## Gramd1b Protein Aster-B in Mus musculus

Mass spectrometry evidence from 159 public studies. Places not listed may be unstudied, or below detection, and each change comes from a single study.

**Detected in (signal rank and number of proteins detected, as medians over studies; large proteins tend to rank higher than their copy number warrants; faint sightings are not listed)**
• striatum  #2100 of 7800 (3 studies, 1700 to 4800)
• activated CD4+ T cells  #1700 of 4600 (2 studies, 1600 to 1800)
• dentate gyrus  #1800 of 4700 (1 study)
• MutuDC cells  #2200 of 6400 (1 study)
• hippocampal neurons  #2700 of 8000 (1 study)
• forebrain  #2800 of 7600 (1 study)
• N9 microglia  #2600 of 6300 (1 study)
• cerebellum  #2700 of 6600 (3 studies, 1500 to 4000)
• primary neurons  #3300 of 9200 (1 study)
• bone marrow-derived macrophages  #2700 of 6300 (5 studies, 1500 to 4300)
• ovary  #2900 of 6900 (2 studies, 2400 to 3300)
• cortical neurons  #2800 of 5500 (3 studies, 1900 to 3100)
• hippocampus  #2800 of 5500 (19 studies, middle half 2400 to 3500)
• prefrontal cortex  #2800 of 5600 (4 studies, 2200 to 4000)
• kidney  #2900 of 5900 (15 studies, middle half 2700 to 3400)
• IMG microglial cells  #3300 of 7700 (2 studies, 1700 to 5000)
• cerebral cortex  #3100 of 6600 (9 studies, middle half 2700 to 3600)
• mixed forebrain culture  #2200 of 3300 (1 study)
• neural retina  #3000 of 6200 (2 studies, 2900 to 3200)
• hippocampal CA pyramidal cell layer  #2400 of 3800 (1 study)
• retina  #3000 of 6100 (5 studies, 1600 to 3800)
• cortical GFP-negative cells  #2600 of 4700 (1 study)
• dentate gyrus granule cell layer  #2400 of 3700 (1 study)
• granulosa cells  #2200 of 3200 (1 study)
• subcutaneous adipose tissue  #3700 of 8700 (1 study)
• thalamus  #3700 of 8800 (1 study)
• dorsal root ganglion  #3500 of 7900 (3 studies, 2700 to 3800)
• visceral adipose tissue  #3700 of 8700 (1 study)
• MIN6 cells  #3700 of 8300 (1 study)
• brain  #3300 of 6000 (24 studies, middle half 2500 to 3800)
• corpus callosum  #3100 of 5100 (2 studies, 2700 to 3500)
• cultured hippocampal neurons  #2900 of 4400 (1 study)
• brown adipose tissue  #3900 of 7900 (1 study)
• T-cell blasts  #2800 of 4100 (1 study)
• brain endothelial cells  #3800 of 7200 (1 study)
• RAW264.7 cells  #3300 of 4900 (1 study)
• kidney tubules  #3700 of 6100 (2 studies, 3500 to 3800)
• round spermatids  #3700 of 6100 (2 studies, 3400 to 4000)
• forebrain excitatory neurons  #3300 of 4700 (1 study)
• BV-2 cells  #4100 of 7100 (2 studies, 3100 to 5100)
• mast cells  #4000 of 6600 (1 study)
• hypothalamus  #3900 of 6000 (1 study)
• Th17 cells  #3900 of 6000 (1 study)
• testis  #4300 of 7200 (2 studies, 3800 to 4800)
• NSC-34 cells  #4000 of 6300 (1 study)
• liver  #5200 of 11000 (1 study)
• peritoneal macrophages  #4200 of 6800 (1 study)
• astrocytes  #4400 of 6800 (2 studies, 4300 to 4500)
• CD8+ T cells  #4500 of 7100 (7 studies, 840 to 4900)
• blood myeloid cells  #4200 of 6000 (1 study)
• hippocampal graft (Homo sapiens with Mus musculus)  #4700 of 7600 (1 study)
• lymph node T cells  #4500 of 7000 (1 study)
• glomeruli  #5400 of 9700 (1 study)
• cortical astrocytes  #4400 of 6500 (1 study)
• cytotoxic T cells  #4500 of 6800 (3 studies, 4000 to 4500)
• CD4+ T cells  #4700 of 7100 (3 studies, 4300 to 5100)
• small intestine  #4700 of 6900 (1 study)
• gonadal white adipocytes  #5100 of 7600 (1 study)

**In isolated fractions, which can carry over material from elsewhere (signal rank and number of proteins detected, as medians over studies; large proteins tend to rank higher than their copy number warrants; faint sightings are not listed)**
• cerebral cortex, synaptoneurosomes  #2300 of 8600 (1 study)
• hippocampus, synaptosomes  #2300 of 8100 (1 study)
• cerebral cortex, synaptosomes  #2400 of 8100 (1 study)

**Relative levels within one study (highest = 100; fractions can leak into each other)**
• kidney 100, brain 95, liver 45
• dorsal root ganglion 100, dorsal spinal cord 46

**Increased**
• Compound 27 Elovl1 inhibitor (7 days) vs vehicle — membrane fraction of bone marrow cells from INR leukemic mice co-cultured with bone marrow endothelial cells — 1.9x (n=3)
• CD3/CD28 activation for 24 h vs non-stimulated, empty vector — primary CD4+ T cells from mice transduced with an empty vector — 3.1x (n=4)
• CD3/CD28 activation for 48 h vs non-stimulated, empty vector — primary CD4+ T cells from mice transduced with an empty vector — 2.9x (n=4)
• C. rodentium-attached vs non-attached cells, wild-type infection at 6 dpi — EpCAM+ colonic epithelial cells sorted from distal colon of C57BL/6 mice — 1.5x (n=3)
• C. rodentium-attached vs non-attached cells, CRM12 infection at 6 dpi — EpCAM+ colonic epithelial cells sorted from distal colon of C57BL/6 mice — 1.3x (n=3)
• anti-CD3 restimulation (4.5 h) vs IL-2 maintained unstimulated, both untreated — mouse cytotoxic T lymphocytes (CD8+ effector T cells) expanded in culture — 2.6x (n=4)
• LPS (24 h) vs untreated, in wild type cells — immortalized adult-derived mouse microglial (IMG) cells — 1.6x (n=3)
• 4 weeks vs 1 week of age — kidney of C57BL/6J mice — 2.3x (n=10)
• NPLC0393 vs no NPLC0393, both with CCl4 — liver of male C57BL/6 mice — 2.1x (n=3)
• P0 vs E17 — neocortex lysate of CD-1 mice — 2x (n=3)
• LPS vs untreated, in ROSA control knockout cells — RAW264.7-Dox-Cas9 mouse macrophage cells with Cas9 induced by doxycycline — 1.7x (n=3)
• dietary restriction vs ad libitum feeding — small intestinal crypts of young mice — 2.1x (n=4)
• hypoxia vs normoxia, wild type — murine T cells — 2.5x (n=4)
• Mov10l1 conditional knockout vs littermate control — testes of adult mice — 4x (n=5)

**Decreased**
• TLR9 ligand added vs none, in wild-type B cells stimulated with anti-IgM and anti-CD40 — splenic CD23+ B cells from mice, purified and stimulated in vitro — 1.5x (n=4)
• TLR9 ligand added vs none, in Rock1 knockout B cells stimulated with anti-IgM and anti-CD40 — splenic CD23+ B cells from mice, purified and stimulated in vitro — 1.6x (n=4)
• LPS (6 h) vs untreated — immortalized mouse macrophages (wild type) — 3.3x (n=3)
• round spermatids vs late diplotene spermatocytes — sorted male germ cells from mouse testis — 2.1x (n=3)
• zygotene vs leptotene spermatocytes — sorted male germ cells from mouse testis — 2.2x (n=3)

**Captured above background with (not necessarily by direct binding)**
• NRXN1 BioID pull-down vs luciferase BioID control — BioID streptavidin pull-downs from cultured mouse cortical neurons — 3.3x (n=3)

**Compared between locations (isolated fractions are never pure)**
• cTECs vs mTECs — Mus musculus — 1.4x lower (n=3)
• dorsal spinal cord vs dorsal root ganglia — Mus musculus — 2.2x lower (n=6)
• liver vs brain — Mus musculus — 2.1x lower (n=2)

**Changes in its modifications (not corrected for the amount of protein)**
• S274 phosphorylation (Q80TI0): TNF vs untreated, both insulin-stimulated — mouse 3T3-L1 adipocytes differentiated in culture — 2x lower (n=4)
• S274 phosphorylation (Q80TI0): dexamethasone vs untreated, both unstimulated — mouse 3T3-L1 adipocytes differentiated in culture — 2x lower (n=4)
• S274 phosphorylation (Q80TI0): TNF vs untreated, both unstimulated — mouse 3T3-L1 adipocytes differentiated in culture — 2.5x lower (n=4)
• S274 phosphorylation (Q80TI0): high KCl (56 mM, 5 min) vs low KCl (5.6 mM, 5 min) — cultured hippocampal neurons from mouse embryos (DIV21) — 1.9x lower (n=4)
• S28 phosphorylation (Q80TI0): pilocarpine-induced status epilepticus vs mock treatment, both 4 h after, diazepam given to both — hippocampus of adult male C57BL/6N mice — 1.4x lower (n=4)
• S30 phosphorylation (Q80TI0): high KCl (56 mM, 5 min) vs low KCl (5.6 mM, 5 min) — cultured hippocampal neurons from mouse embryos (DIV21) — 1.6x lower (n=4)
• S550 phosphorylation (Q80TI0): TNF vs untreated, both insulin-stimulated — mouse 3T3-L1 adipocytes differentiated in culture — 2.3x lower (n=4)
• S550 phosphorylation (Q80TI0): dexamethasone vs untreated, both unstimulated — mouse 3T3-L1 adipocytes differentiated in culture — 1.5x lower (n=4)
• S550 phosphorylation (Q80TI0): TNF vs untreated, both unstimulated — mouse 3T3-L1 adipocytes differentiated in culture — 3x lower (n=4)
• S581 phosphorylation (Q80TI0): BCNU and auranofin (2 h) vs untreated, both stimulated with insulin — 3T3-L1 adipocytes differentiated in culture from fibroblasts — 2.2x higher (n=4)
• S581 phosphorylation (Q80TI0): insulin (100 nM, 10 min) vs no insulin, in dexamethasone-treated cells — mouse 3T3-L1 adipocytes differentiated in culture — 15x higher (n=4)
• T40 phosphorylation (Q80TI0): pilocarpine-induced status epilepticus vs mock treatment, both 4 h after, diazepam given to both — hippocampus of adult male C57BL/6N mice — 1.3x lower (n=4)
• T584 phosphorylation (Q80TI0): insulin (100 nM, 10 min) vs no insulin, in dexamethasone-treated cells — mouse 3T3-L1 adipocytes differentiated in culture — 13x higher (n=4)
• T584 phosphorylation (Q80TI0): dexamethasone vs untreated, both unstimulated — mouse 3T3-L1 adipocytes differentiated in culture — 5.8x lower (n=4)
• T587 phosphorylation (Q80TI0): TNF vs untreated, both unstimulated — mouse 3T3-L1 adipocytes differentiated in culture — 3.1x lower (n=4)
• T587 phosphorylation (Q80TI0): HBSS starvation (1 h) vs fed DMEM, in ULK1-re-expressing cells — ULK1/ULK2 double knockout mouse embryonic fibroblasts — 3x higher (n=5)